Multidrug transporter protein MdtP (mdtP) in Bacillus subtilis [O32182]

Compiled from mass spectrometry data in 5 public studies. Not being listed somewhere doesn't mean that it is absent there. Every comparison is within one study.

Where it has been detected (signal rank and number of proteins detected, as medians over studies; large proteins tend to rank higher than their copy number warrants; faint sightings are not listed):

cultured cells — rank 1100 of 1700 (4 studies, 1100 to 1200)
pellicle biofilm — rank 1600 of 2500 (1 study)

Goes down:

3% ethanol (60 min) vs untreated, in Bacillus subtilis PY79 wild-type cells: 1.8x (n=3)
3% ethanol (60 min) vs untreated, in stressosome deletion strain, in Bacillus subtilis PY79 cells with clean deletion of rsbRA-rsbS and all other stressosome components: 2x (n=3)
3% ethanol (60 min) vs untreated, in rsbRA/rsbS stop-codon strain, in Bacillus subtilis PY79 cells with stop codons in rsbRA and rsbS and deletion of other stressosome components: 2.4x (n=3)
32 h vs 8 h of biofilm growth, in pellicle biofilm of Bacillus subtilis NCIB 3610: 3.5x (n=3)